CL 17:1_18:1_18:1_18:2

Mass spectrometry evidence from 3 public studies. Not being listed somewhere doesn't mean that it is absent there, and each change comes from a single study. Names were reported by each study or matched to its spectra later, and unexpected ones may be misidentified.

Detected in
A375 cells (Homo sapiens)  1 study
A549 cells (Homo sapiens)  1 study
A549 cells (Homo sapiens with Rickettsia parkeri)  1 study
RCC4 cells (Homo sapiens)  1 study

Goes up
human A375 melanoma cells | ranolazine vs no ranolazine, in vemurafenib-resistant cells | 1.6-fold (n=4)